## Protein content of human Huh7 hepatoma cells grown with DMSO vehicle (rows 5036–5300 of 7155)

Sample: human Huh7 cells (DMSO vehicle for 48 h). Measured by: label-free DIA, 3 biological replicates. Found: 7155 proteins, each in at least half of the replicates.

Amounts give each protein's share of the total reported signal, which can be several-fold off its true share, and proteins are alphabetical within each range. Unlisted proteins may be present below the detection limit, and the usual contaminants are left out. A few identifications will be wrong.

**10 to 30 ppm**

| symbol | description |
| --- | --- |
| ACOT8 | Acyl-coenzyme A thioesterase 8 |
| ACTR6 | Actin-related protein 6 |
| ACY1 | Aminoacylase-1 |
| ADA | Adenosine deaminase |
| ADNP2 | Activity-dependent neuroprotector homeobox protein 2 |
| ALKBH4 | Alpha-ketoglutarate-dependent dioxygenase alkB homolog 4 |
| ANKRD27 | Ankyrin repeat domain-containing protein 27 |
| AP1S1 | AP-1 complex subunit sigma-1A |
| ARMC6 | Armadillo repeat-containing protein 6 |
| ARRDC1 | Arrestin domain-containing protein 1 |
| ASAP1 | Arf-GAP with SH3 domain, ANK repeat and PH domain-containing protein 1 |
| ATG101 | Autophagy-related protein 101 |
| ATXN1L | Ataxin-1-like |
| B3GNT3 | N-acetyllactosaminide beta-1,3-N-acetylglucosaminyltransferase 3 |
| BCKDHA | 2-oxoisovalerate dehydrogenase subunit alpha, mitochondrial |
| BRAF | Serine/threonine-protein kinase B-raf |
| C1orf198 | Uncharacterized protein C1orf198 |
| C2CD2 | C2 domain-containing protein 2 |
| C2orf76 | UPF0538 protein C2orf76 |
| CABIN1 | Calcineurin-binding protein cabin-1 |
| CAMSAP1 | Calmodulin-regulated spectrin-associated protein 1 |
| CASP2 | Caspase-2 |
| CASP8 | Caspase-8 |
| CCDC186 | Coiled-coil domain-containing protein 186 |
| CCDC50 | Coiled-coil domain-containing protein 50 |
| CCNA2 | Cyclin-A2 |
| CCNB1 | G2/mitotic-specific cyclin-B1 |
| CEBPB | CCAAT/enhancer-binding protein beta |
| CERT1 | Ceramide transfer protein |
| CHAC2 | Glutathione-specific gamma-glutamylcyclotransferase 2 |
| CIP2A | Protein CIP2A |
| CLEC16A | Protein CLEC16A |
| CLIC3 | Chloride intracellular channel protein 3 |
| CNOT4 | CCR4-NOT transcription complex subunit 4 |
| COQ9 | Ubiquinone biosynthesis protein COQ9, mitochondrial |
| CTDNEP1 | CTD nuclear envelope phosphatase 1 |
| CTSH | Pro-cathepsin H |
| CUL7 | Cullin-7 |
| CYP20A1 | Cytochrome P450 20A1 |
| DCAF16 | DDB1- and CUL4-associated factor 16 |
| DCTN6 | Dynactin subunit 6 |
| DDX55 | ATP-dependent RNA helicase DDX55 |
| DENND4C | DENN domain-containing protein 4C |
| DEPDC7 | DEP domain-containing protein 7 |
| DHRS2 | Dehydrogenase/reductase SDR family member 2, mitochondrial |
| DIAPH2 | Protein diaphanous homolog 2 |
| DNAJC10 | DnaJ homolog subfamily C member 10 |
| DNAJC16 | DnaJ homolog subfamily C member 16 |
| DUS2 | tRNA-dihydrouridine(20) synthase [NAD(P)+]-like |
| DUSP11 | RNA/RNP complex-1-interacting phosphatase |
| DYNLT1 | Dynein light chain Tctex-type 1 |
| E2F4 | Transcription factor E2F4 |
| ERBB2 | Receptor tyrosine-protein kinase erbB-2 |
| ESPN | Espin |
| EXOC5 | Exocyst complex component 5 |
| FAM107B | Protein FAM107B |
| FAM83F | Protein FAM83F |
| FAM8A1 | Protein FAM8A1 |
| FAS | Tumor necrosis factor receptor superfamily member 6 |
| FBXL19 | F-box/LRR-repeat protein 19 |
| FBXO7 | F-box only protein 7 |
| FGFR4 | Fibroblast growth factor receptor 4 |
| FIBP | Acidic fibroblast growth factor intracellular-binding protein |
| FIGNL1 | Fidgetin-like protein 1 |
| FNBP1L | Formin-binding protein 1-like |
| FNTA | Protein farnesyltransferase/geranylgeranyltransferase type-1 subunit alpha |
| FUT8 | Alpha-(1,6)-fucosyltransferase |
| GALNT14 | Polypeptide N-acetylgalactosaminyltransferase 14 |
| GATD1 | Glutamine amidotransferase-like class 1 domain-containing protein 1 |
| GOLIM4 | Golgi integral membrane protein 4 |
| GPATCH8 | G patch domain-containing protein 8 |
| GPN3 | GPN-loop GTPase 3 |
| GPRC5C | G-protein coupled receptor family C group 5 member C |
| GRHL2 | Grainyhead-like protein 2 homolog |
| HAUS6 | HAUS augmin-like complex subunit 6 |
| HAUS8 | HAUS augmin-like complex subunit 8 |
| HAX1 | HCLS1-associated protein X-1 |
| HDAC3 | Histone deacetylase 3 |
| HELZ2 | 3'-5' exoribonuclease HELZ2 |
| HERC1 | Probable E3 ubiquitin-protein ligase HERC1 |
| HIKESHI | Protein Hikeshi |
| ISCA1 | Iron-sulfur cluster assembly 1 homolog, mitochondrial |
| ISY1 | Pre-mRNA-splicing factor ISY1 homolog |
| ITPKA | Inositol-trisphosphate 3-kinase A |
| ITSN2 | Intersectin-2 |
| JAK1 | Tyrosine-protein kinase JAK1 |
| JUNB | Transcription factor JunB |
| KATNA1 | Katanin p60 ATPase-containing subunit A1 |
| KCNN4 | Intermediate conductance calcium-activated potassium channel protein 4 |
| KHDC4 | KH homology domain-containing protein 4 |
| KIDINS220 | Kinase D-interacting substrate of 220 kDa |
| KIF13B | Kinesin-like protein KIF13B |
| KIF20A | Kinesin-like protein KIF20A |
| KIRREL1 | Kin of IRRE-like protein 1 |
| KTI12 | Protein KTI12 homolog |
| LDAH | Lipid droplet-associated hydrolase |
| LDB1 | LIM domain-binding protein 1 |
| LMBR1 | Limb region 1 protein homolog |
| LONP2 | Lon protease homolog 2, peroxisomal |
| MARS2 | Methionine--tRNA ligase, mitochondrial |
| MAZ | Myc-associated zinc finger protein |
| MEA1 | Male-enhanced antigen 1 |
| MED10 | Mediator of RNA polymerase II transcription subunit 10 |
| MED6 | Mediator of RNA polymerase II transcription subunit 6 |
| MEGF8 | Multiple epidermal growth factor-like domains protein 8 |
| MEN1 | Menin |
| METTL13 | eEF1A lysine and N-terminal methyltransferase |
| METTL26 | Methyltransferase-like 26 |
| MGA | MAX gene-associated protein |
| MICOS13 | MICOS complex subunit MIC13 |
| MID1IP1 | Mid1-interacting protein 1 |
| MINDY3 | Ubiquitin carboxyl-terminal hydrolase MINDY-3 |
| MKRN2 | E3 ubiquitin-protein ligase makorin-2 |
| MLX | Max-like protein X |
| MRC2 | C-type mannose receptor 2 |
| MRPL52 | Large ribosomal subunit protein mL52 |
| MSRA | Mitochondrial peptide methionine sulfoxide reductase |
| MSX1 | Homeobox protein MSX-1 |
| MTCL1 | Microtubule cross-linking factor 1 |
| MTG2 | Mitochondrial ribosome-associated GTPase 2 |
| MTMR3 | Phosphatidylinositol-3,5-bisphosphate 3-phosphatase MTMR3 |
| MTUS1 | Microtubule-associated tumor suppressor 1 |
| MVK | Mevalonate kinase |
| MYCBP2 | E3 ubiquitin-protein ligase MYCBP2 |
| MYD88 | Myeloid differentiation primary response protein MyD88 |
| NAA30 | N-alpha-acetyltransferase 30 |
| NAF1 | H/ACA ribonucleoprotein complex non-core subunit NAF1 |
| NCBP2AS2 | Protein NCBP2AS2 |
| NEIL2 | Endonuclease 8-like 2 |
| NGRN | Neugrin |
| NIPSNAP3A | Protein NipSnap homolog 3A |
| NMT2 | Glycylpeptide N-tetradecanoyltransferase 2 |
| NOTCH2 | Neurogenic locus notch homolog protein 2 |
| NRDE2 | Nuclear exosome regulator NRDE2 |
| NSL1 | Kinetochore-associated protein NSL1 homolog |
| NSRP1 | Nuclear speckle splicing regulatory protein 1 |
| NTAQ1 | Protein N-terminal glutamine amidohydrolase |
| NUDT12 | NAD-capped RNA hydrolase NUDT12 |
| NUDT8 | Mitochondrial coenzyme A diphosphatase NUDT8 |
| ORC1 | Origin recognition complex subunit 1 |
| ORMDL1 | ORM1-like protein 1 |
| ORMDL3 | ORM1-like protein 3 |
| OSMR | Oncostatin-M-specific receptor subunit beta |
| OTULIN | Ubiquitin thioesterase otulin |
| PAM | Peptidyl-glycine alpha-amidating monooxygenase |
| PARS2 | Probable proline--tRNA ligase, mitochondrial |
| PATL1 | Protein PAT1 homolog 1 |
| PCNX3 | Pecanex-like protein 3 |
| PCTP | Phosphatidylcholine transfer protein |
| PEX1 | Peroxisomal ATPase PEX1 |
| PGGT1B | Geranylgeranyl transferase type-1 subunit beta |
| PHF1 | PHD finger protein 1 |
| PHKG2 | Phosphorylase b kinase gamma catalytic chain, liver/testis isoform |
| PIAS2 | E3 SUMO-protein ligase PIAS2 |
| PIP5K1A | Phosphatidylinositol 4-phosphate 5-kinase type-1 alpha |
| PLXNA1 | Plexin-A1 |
| PMF1 | Polyamine-modulated factor 1 |
| POGK | Pogo transposable element with KRAB domain |
| POLB | DNA polymerase beta |
| POLD4 | DNA polymerase delta subunit 4 |
| POLE4 | DNA polymerase epsilon subunit 4 |
| POLR3K | DNA-directed RNA polymerase III subunit RPC10 |
| POMGNT1 | Protein O-linked-mannose beta-1,2-N-acetylglucosaminyltransferase 1 |
| PPIP5K2 | Inositol hexakisphosphate and diphosphoinositol-pentakisphosphate kinase 2 |
| PPP2R5E | Serine/threonine-protein phosphatase 2A 56 kDa regulatory subunit epsilon isoform |
| PPP4R3B | Serine/threonine-protein phosphatase 4 regulatory subunit 3B |
| PRKAG2 | 5'-AMP-activated protein kinase subunit gamma-2 |
| PRKAR2B | cAMP-dependent protein kinase type II-beta regulatory subunit |
| PROCR | Endothelial protein C receptor |
| PTGR3 | Prostaglandin reductase 3 |
| PTP4A2 | Protein tyrosine phosphatase type IVA 2 |
| RAB33B | Ras-related protein Rab-33B |
| RASA1 | Ras GTPase-activating protein 1 |
| RAVER2 | Ribonucleoprotein PTB-binding 2 |
| RDH10 | Retinol dehydrogenase 10 |
| RERE | Arginine-glutamic acid dipeptide repeats protein |
| RETREG3 | Reticulophagy regulator 3 |
| RGL3 | Ral guanine nucleotide dissociation stimulator-like 3 |
| RIOX1 | Ribosomal oxygenase 1 |
| RLF | Zinc finger protein Rlf |
| RMC1 | Regulator of MON1-CCZ1 complex |
| RMI2 | RecQ-mediated genome instability protein 2 |
| RNASEH2B | Ribonuclease H2 subunit B |
| RPS6KA5 | Ribosomal protein S6 kinase alpha-5 |
| RSPRY1 | RING finger and SPRY domain-containing protein 1 |
| SAC3D1 | SAC3 domain-containing protein 1 |
| SAP30 | Histone deacetylase complex subunit SAP30 |
| SARDH | Sarcosine dehydrogenase, mitochondrial |
| SATB2 | DNA-binding protein SATB2 |
| SCFD2 | Sec1 family domain-containing protein 2 |
| SEMA4B | Semaphorin-4B |
| SEPTIN5 | Septin-5 |
| SERPINE2 | Glia-derived nexin |
| SETD2 | Histone-lysine N-methyltransferase SETD2 |
| SETDB1 | Histone-lysine N-methyltransferase SETDB1 |
| SFXN2 | Sideroflexin-2 |
| SHROOM2 | Protein Shroom2 |
| SIPA1L1 | Signal-induced proliferation-associated 1-like protein 1 |
| SKIC2 | Superkiller complex protein 2 |
| SLC23A2 | Solute carrier family 23 member 2 |
| SLC25A40 | Mitochondrial glutathione transporter SLC25A40 |
| SLC27A3 | Long-chain fatty acid transport protein 3 |
| SLC5A6 | Sodium-dependent multivitamin transporter |
| SMARCA2 | SWI/SNF-related matrix-associated actin-dependent regulator of chromatin subfamily A member 2 |
| SMIM8 | Small integral membrane protein 8 |
| SPECC1 | Cytospin-B |
| SPECC1L | Cytospin-A |
| SPNS1 | Protein spinster homolog 1 |
| SRCAP | Helicase SRCAP |
| SRFBP1 | Serum response factor-binding protein 1 |
| STARD10 | START domain-containing protein 10 |
| STEAP3 | Metalloreductase STEAP3 |
| STX18 | Syntaxin-18 |
| SUPT20H | Transcription factor SPT20 homolog |
| TAF4 | Transcription initiation factor TFIID subunit 4 |
| TAF6 | Transcription initiation factor TFIID subunit 6 |
| TAF6L | TAF6-like RNA polymerase II p300/CBP-associated factor-associated factor 65 kDa subunit 6L |
| TAF8 | Transcription initiation factor TFIID subunit 8 |
| TANC1 | Protein TANC1 |
| TARBP2 | RISC-loading complex subunit TARBP2 |
| TBC1D10B | TBC1 domain family member 10B |
| TBL1X | F-box-like/WD repeat-containing protein TBL1X |
| TEFM | Transcription elongation factor, mitochondrial |
| TENM1 | Teneurin-1 |
| TIMM22 | Mitochondrial import inner membrane translocase subunit Tim22 |
| TIMM29 | Mitochondrial import inner membrane translocase subunit Tim29 |
| TMEM131 | Transmembrane protein 131 |
| TMEM161B | Transmembrane protein 161B |
| TMEM223 | Transmembrane protein 223 |
| TMEM38B | Trimeric intracellular cation channel type B |
| TMEM68 | DGAT1/2-independent enzyme synthesizing storage lipids |
| TMEM9 | Proton-transporting V-type ATPase complex assembly regulator TMEM9 |
| TMT1A | Thiol S-methyltransferase TMT1A |
| TNFAIP2 | Tumor necrosis factor alpha-induced protein 2 |
| TNIP1 | TNFAIP3-interacting protein 1 |
| TNRC6A | Trinucleotide repeat-containing gene 6A protein |
| TPPP | Tubulin polymerization-promoting protein |
| TRAPPC10 | Trafficking protein particle complex subunit 10 |
| TRAPPC9 | Trafficking protein particle complex subunit 9 |
| TREX1 | Three-prime repair exonuclease 1 |
| TRIM27 | Zinc finger protein RFP |
| TRIM32 | E3 ubiquitin-protein ligase TRIM32 |
| TRIM65 | E3 ubiquitin-protein ligase TRIM65 |
| TRMT6 | tRNA (adenine(58)-N(1))-methyltransferase non-catalytic subunit TRM6 |
| TRPM4 | Transient receptor potential cation channel subfamily M member 4 |
| TSC22D2 | TSC22 domain family protein 2 |
| TSR3 | 18S rRNA aminocarboxypropyltransferase |
| TTK | Dual specificity protein kinase TTK |
| TXNDC15 | Thioredoxin domain-containing protein 15 |
| TXNDC9 | Thioredoxin domain-containing protein 9 |
| UHRF2 | E3 ubiquitin-protein ligase UHRF2 |
| USP32 | Ubiquitin carboxyl-terminal hydrolase 32 |
| UXT | Protein UXT |
| VGF | Neurosecretory protein VGF |
| VPS13A | Intermembrane lipid transfer protein VPS13A |
| VPS37B | Vacuolar protein sorting-associated protein 37B |
| WDR6 | tRNA (34-2'-O)-methyltransferase regulator WDR6 |
| WDR76 | WD repeat-containing protein 76 |
| WDR83 | WD repeat domain-containing protein 83 |
| XXYLT1 | Xyloside xylosyltransferase 1 |
| YIPF6 | Protein YIPF6 |
| YPEL5 | Protein yippee-like 5 |
| ZCCHC4 | rRNA N(6)-adenosine-methyltransferase ZCCHC4 |
| ZNF385A | Zinc finger protein 385A |
| ZNF787 | Zinc finger protein 787 |